ANTXR1 Anthrax toxin receptor 1, Homo sapiens [Q9H6X2] (entries 1 to 189 of 378)

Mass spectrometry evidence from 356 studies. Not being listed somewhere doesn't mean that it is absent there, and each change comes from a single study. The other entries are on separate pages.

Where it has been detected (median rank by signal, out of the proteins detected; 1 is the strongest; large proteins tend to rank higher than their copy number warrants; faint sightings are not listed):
  amniotic fluid — #300 of 1700 (2 studies, 280 to 330)
  Ewing sarcoma cells — #670 of 7300 (1 study)
  urine — #460 of 1700 (8 studies, middle half 360 to 560)
  IMR-32 cells — #660 of 3200 (1 study)
  carotid atherosclerotic plaque — #910 of 4400 (1 study)
  blood plasma — #450 of 840 (5 studies, 180 to 480)
  high-grade glioma — #1100 of 4600 (1 study)
  HSMM-C3 cells — #1000 of 4100 (1 study)
  hepatic stellate cells — #1300 of 6400 (1 study)
  valve interstitial cells — #1500 of 7600 (1 study)
  aortic valve — #1100 of 3800 (1 study)
  carotid artery — #820 of 2200 (1 study)
  thoracic aorta — #1500 of 6800 (1 study)
  foreskin fibroblasts — #1300 of 4900 (2 studies, 1200 to 1500)
  soleus muscle — #1500 of 5800 (1 study)
  occipital artery — #1300 of 4200 (1 study)
  temporal artery — #1300 of 4200 (1 study)
  Tig120 fibroblasts — #1300 of 3500 (1 study)
  SK-N-BE(2) cells — #1700 of 5600 (1 study)
  meninges — #1300 of 3100 (1 study)
  iPSC-derived dopaminergic neurons — #2200 of 8800 (1 study)
  lentoid bodies — #2200 of 8700 (1 study)
  A549 cells (Homo sapiens with Human adenovirus C serotype 5) — #1800 of 5600 (1 study)
  myoblasts — #1400 of 3400 (1 study)
  myoblasts (Homo sapiens with Zika virus) — #1400 of 3300 (1 study)
  myotubes — #1500 of 3700 (2 studies, 1300 to 1700)
  cerebrospinal fluid — #990 of 1600 (2 studies, 950 to 1000)
  mitral valve — #1400 of 3000 (1 study)
  A673 cells — #2000 of 5900 (2 studies, 1600 to 2400)
  gingival fibroblasts (Homo sapiens with Human alphaherpesvirus 1) — #1900 of 5200 (1 study)
  SK-N-BE(2) cells (Homo sapiens with Human alphaherpesvirus 3) — #2000 of 5600 (1 study)
  skeletal muscle fibers — #1600 of 3200 (1 study)
  muscle-tendon tissue — #1600 of 3000 (1 study)
  transplanted colon organoids — #2400 of 6700 (1 study)
  colon goblet cells — #2400 of 6800 (1 study)
  granulosa cells — #2000 of 4600 (3 studies, 1600 to 2900)
  skin fibroblasts — #2000 of 4500 (5 studies, 840 to 2700)
  H226 cells — #1700 of 3100 (1 study)
  MRC-5 cells — #2300 of 5900 (1 study)
  iPSC-derived astrocytes (Homo sapiens with JC polyomavirus) — #2600 of 7600 (1 study)
  dermal fibroblasts — #2300 of 5700 (9 studies, middle half 1700 to 2600)
  cerebellum — #1900 of 3700 (1 study)
  A549-hACE2 cells — #2500 of 6700 (1 study)
  BJ fibroblasts — #1500 of 2500 (1 study)
  aortic smooth muscle cells — #2300 of 5300 (1 study)
  A549-hACE2 cells (Homo sapiens with Severe acute respiratory syndrome coronavirus 2) — #2600 of 6700 (1 study)
  H460 cells — #1800 of 3000 (1 study)
  RH36 cells — #2100 of 4300 (1 study)
  brain — #2600 of 6300 (1 study)
  MRC-5 cells (Homo sapiens with Simian adenovirus Y25 with Severe acute respiratory syndrome coronavirus 2) — #2500 of 5900 (1 study)
  femoral artery — #2000 of 3600 (1 study)
  LPS141 cells — #2700 of 6600 (1 study)
  colon organoids — #2900 of 7500 (1 study)
  astrocytes — #2500 of 5600 (1 study)
  HFF-1 cells — #2500 of 5400 (3 studies, 2100 to 3300)
  IMR-90 cells — #3000 of 7500 (1 study)
  HFF-1 cells (Homo sapiens with Monkeypox virus) — #1900 of 3000 (1 study)
  fibroblasts — #2900 of 6800 (5 studies, 1000 to 4700)
  A549 cells — #3000 of 7200 (17 studies, middle half 2600 to 3700)
  MO3.13 cells — #2000 of 3200 (1 study)
  ARPE-19 cells — #2900 of 6600 (2 studies, 2500 to 3200)
  synovial fibroblasts — #2700 of 6000 (1 study)
  skin — #2300 of 4200 (2 studies, 1600 to 3000)
  cultured adipocytes — #2800 of 6000 (1 study)
  bone marrow mesenchymal progenitor cells — #2100 of 3500 (1 study)
  iPSC-derived cardiomyocytes — #3800 of 11000 (1 study)
  LX-2 cells — #3100 of 7300 (2 studies, 2000 to 4200)
  BT-549 cells — #3100 of 7200 (2 studies, 2000 to 4200)
  bone marrow mesenchymal stromal cells — #2500 of 4800 (2 studies, 2400 to 2700)
  astrocytes (Homo sapiens with Human immunodeficiency virus 1 with Severe acute respiratory syndrome coronavirus 2) — #2800 of 5600 (1 study)
  DKFZ-BT40 cells — #2800 of 5600 (1 study)
  iPSC-derived astrocytes — #3100 of 6800 (4 studies, 2500 to 3900)
  HFFF2 cells — #3100 of 6700 (1 study)
  coronary artery smooth muscle cells — #2300 of 3700 (2 studies, 2100 to 2500)
  COR-L24 cells — #3500 of 8500 (1 study)
  astrocytes (Homo sapiens with Severe acute respiratory syndrome coronavirus 2) — #2900 of 5600 (1 study)
  differentiated neural progenitor cells — #3100 of 5900 (1 study)
  pancreatic tumor — #3600 of 8200 (2 studies, 2600 to 4700)
  adrenal gland — #2800 of 4900 (2 studies, 2400 to 3300)
  RD cells — #3600 of 7700 (2 studies, 2200 to 4900)
  HT-1080 cells — #3800 of 8500 (2 studies, 3500 to 4000)
  aortic endothelial cells — #2500 of 3700 (1 study)
  KGN cells — #2600 of 3800 (2 studies, 2400 to 2800)
  mesenchymal stem cells — #3400 of 6300 (3 studies, 1700 to 4900)
  ERα-CALUX cells — #2900 of 4700 (1 study)
  pancreatic stroma — #3100 of 5300 (1 study)
  bone marrow mesenchymal stem cells — #2700 of 4000 (1 study)
  fibroblasts (Homo sapiens with Murine respirovirus) — #3700 of 7300 (1 study)
  U2OS cells — #3700 of 7300 (4 studies, 2800 to 5700)
  A549-ACE2 cells — #3500 of 6300 (1 study)
  bile duct — #3000 of 4600 (1 study)
  MDA-MB-231 cells — #3800 of 7700 (5 studies, 3100 to 6000)
  1321N1 cells — #4600 of 11000 (1 study)
  Mast97 cells — #4100 of 8700 (1 study)
  iPSC-derived cardioids — #3000 of 4600 (1 study)
  HAP1 cells — #3800 of 7100 (3 studies, 1200 to 4700)
  HFFF-TERT fibroblasts (Homo sapiens with human cytomegalovirus) — #3400 of 5800 (1 study)
  iPSC-derived microglia — #3700 of 6700 (2 studies, 3500 to 4000)
  HFFF-TERT fibroblasts (Homo sapiens with Human betaherpesvirus 5) — #3600 of 6200 (1 study)
  N/TERT-1 keratinocytes — #3800 of 6900 (1 study)
  Ishikawa cells — #3800 of 6800 (1 study)
  SK-MEL-28 cells — #4800 of 11000 (1 study)
  KYSE-270 cells — #4200 of 8300 (1 study)
  pancreatic cancer cells — #3900 of 7000 (2 studies, 3400 to 4400)
  breast tumor — #3800 of 6700 (1 study)
  HFF-1 cells (Homo sapiens with Human betaherpesvirus 5) — #3300 of 5100 (1 study)
  cervical squamous cell carcinoma cells — #3700 of 6300 (1 study)
  cortical organoids — #3200 of 4800 (1 study)
  embryoid bodies — #4000 of 7200 (1 study)
  PC-3 cells — #4300 of 8300 (2 studies, 3800 to 4800)
  metastatic pancreatic ductal adenocarcinoma tumor — #3900 of 7000 (1 study)
  pericytes (Homo sapiens with Severe acute respiratory syndrome coronavirus 2) — #3800 of 6500 (1 study)
  iPSC-derived midbrain dopaminergic neurons — #3900 of 6800 (2 studies, 3500 to 4300)
  proximal tubular epithelial cells — #3800 of 6400 (1 study)
  iPSC-derived midbrain progenitor cells — #3900 of 6700 (1 study)
  PANC-1 cells — #4400 of 8200 (2 studies, 2800 to 6000)
  LGG275 astrocytoma cells — #3500 of 5300 (1 study)
  pericytes (Homo sapiens with Human immunodeficiency virus 1 with Severe acute respiratory syndrome coronavirus 2) — #3900 of 6500 (1 study)
  head and neck squamous cell carcinoma tumor — #4700 of 9200 (1 study)
  cerebral organoids — #4300 of 7500 (3 studies, 4200 to 5000)
  prefrontal cortex — #4500 of 8500 (1 study)
  midbrain organoids — #3900 of 6300 (1 study)
  HCT116 cells — #4400 of 7900 (6 studies, 2900 to 7400)
  cardiac organoids — #4000 of 6600 (1 study)
  embryonic stem cells — #4700 of 9000 (3 studies, 2200 to 5700)
  SH-SY5Y cells — #4400 of 8000 (10 studies, middle half 3100 to 4800)
  fibroblasts (Homo sapiens with Human betaherpesvirus 5) — #4100 of 6900 (1 study)
  A549-ACE2 cells (Homo sapiens with Severe acute respiratory syndrome coronavirus 2) — #4000 of 6300 (1 study)
  Huh7 cells — #4300 of 7200 (2 studies, 2900 to 5700)
  Hs 578T cells — #3800 of 5800 (1 study)
  SNU-387 cells — #4000 of 6300 (2 studies, 2900 to 5200)
  left atrium — #3700 of 5300 (1 study)
  pericytes — #4100 of 6500 (1 study)
  kidney tubular epithelial cells — #4900 of 9200 (1 study)
  iPSC-derived macrophages — #4900 of 9100 (1 study)
  SUM159PT cells — #4400 of 7200 (1 study)
  DKFZ-BT66 cells — #3900 of 5700 (1 study)
  A549 cells (Homo sapiens with Influenza A virus) — #4200 of 6600 (2 studies, 2900 to 5600)
  A549-ACE2 cells (Homo sapiens with Severe acute respiratory syndrome-related coronavirus) — #3900 of 5700 (1 study)
  colorectal tumor — #5200 of 10000 (1 study)
  tumor — #4200 of 6200 (1 study)
  ovarian tumor — #4800 of 8100 (2 studies, 4200 to 5300)
  induced pluripotent stem cells — #4700 of 8000 (6 studies, 4500 to 5500)
  MAST109 cells — #4900 of 8700 (1 study)
  lung adenocarcinoma cells — #4500 of 7100 (2 studies, 3200 to 5700)
  SaOS-2 cells — #4400 of 7000 (1 study)
  white matter — #4500 of 6900 (1 study)
  OVCAR-8 cells — #4400 of 6600 (1 study)
  lung — #5400 of 9800 (2 studies, 5300 to 5500)
  HEK293T cells — #4900 of 8100 (4 studies, 4400 to 6800)
  choroid plexus organoids — #4300 of 6300 (1 study)
  BT-20 cells — #4900 of 8100 (1 study)
  HepG2 cells — #4700 of 7300 (1 study)
  medulloblastoma — #4600 of 7200 (1 study)
  cholangiocytes — #4800 of 7500 (1 study)
  HEK293 cells — #4900 of 7900 (10 studies, middle half 4100 to 5300)
  pancreatic neuroendocrine neoplasm — #4600 of 7000 (1 study)
  SU.86.86 cells — #5000 of 7900 (1 study)
  Flp-In T-REx 293 cells — #5100 of 8300 (1 study)
  breast — #4800 of 7300 (1 study)
  iPSC-derived endothelial cells — #4600 of 6700 (1 study)
  KCNR cells — #5200 of 8700 (1 study)
  placenta barrier model — #4900 of 7200 (1 study)
  LM2 cells — #5100 of 7400 (1 study)
  iPSC-derived neural cells — #5600 of 8300 (1 study)
  Merkel cell carcinoma xenograft tumor (Homo sapiens with Mus musculus) — #6600 of 11000 (1 study)
  MDA-MB-468 cells — #7200 of 11000 (1 study)

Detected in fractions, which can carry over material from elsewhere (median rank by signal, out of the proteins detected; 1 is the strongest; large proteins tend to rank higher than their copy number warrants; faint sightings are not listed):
  IMR-5 cells, plasma membrane — #28 of 4500 (1 study)
  PANC-1 cells, cell surface — #92 of 1400 (1 study)
  pancreatic stellate cells, cell surface — #140 of 1800 (1 study)
  HFFF-TERT fibroblasts, cell surface — #150 of 1900 (2 studies, 140 to 170)
  TOM-1 cells, cell surface — #200 of 2300 (1 study)
  myoblasts, membranes — #300 of 3000 (1 study)
  T128 cells, cell surface — #340 of 2800 (1 study)
  OVCAR-8 cells, cell surface — #240 of 1300 (1 study)
  amniotic fluid, depleted of abundant proteins (Homo sapiens with Human cytomegalovirus) — #220 of 960 (1 study)
  HaCaT cells, cell surface — #240 of 1100 (1 study)
  MIA PaCa-2 cells, cell surface — #270 of 1300 (1 study)
  urine, extracellular vesicles — #390 of 2700 (3 studies, 190 to 650)
  MRC-5 cells, membranes — #400 of 2800 (1 study)
  mesenchymal stem cells, culture medium — #270 of 950 (1 study)
  ARPE-19 cells, extracellular vesicles — #380 of 1700 (1 study)
  HF-TERT fibroblasts, cell surface (Homo sapiens with human cytomegalovirus) — #390 of 1700 (1 study)
  PANC-1 cells, culture medium — #340 of 1200 (1 study)
  SH-SY5Y cells, plasma membrane — #670 of 4600 (1 study)
  SH-SY5Y cells, cell surface — #500 of 2300 (1 study)
  engineered vascular tissue, soluble extract — #970 of 8100 (1 study)
  HEK293T cells, lysosomes — #590 of 2700 (1 study)
  engineered vascular tissue, ECM-enriched extract (guanidine) — #1000 of 7800 (1 study)